# Equus caballus metaxin 1 (MTX1)

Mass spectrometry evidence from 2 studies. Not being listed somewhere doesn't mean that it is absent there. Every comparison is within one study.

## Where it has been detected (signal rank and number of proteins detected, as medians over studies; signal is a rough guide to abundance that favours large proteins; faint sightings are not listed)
* right atrium  rank 1200 of 4800 (1 study)
* left ventricle  rank 1300 of 4500 (1 study)
* right ventricle  rank 1300 of 4600 (1 study)
* left atrium  rank 1500 of 4500 (1 study)
* superficial digital flexor tendon  rank 3100 of 4600 (1 study)